# Endocannabinoids and related lipid mediators in pulmonary artery of adult non-pregnant sheep

Pulmonary arteries were collected from adult non-pregnant ewes kept at low altitude, the normoxic controls of a chronic hypoxia model. A targeted LC-MS/MS panel measured monoacylglycerols, N-acylethanolamines, N-acylglycines and nitrated fatty acids.

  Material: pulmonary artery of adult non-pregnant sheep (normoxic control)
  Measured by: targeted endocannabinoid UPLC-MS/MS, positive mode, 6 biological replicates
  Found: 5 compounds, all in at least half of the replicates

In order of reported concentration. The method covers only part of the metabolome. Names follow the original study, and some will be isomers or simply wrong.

rank,metabolite,detected in
1,MG 18:1,6/6
2,MG 20:4,6/6
3,MG 18:2,6/6
4,10-Nitrolinoleic acid,4/6
5,9-Nitrooleic acid,4/6

Oleoylglycerol ranks first, followed by arachidonoylglycerol.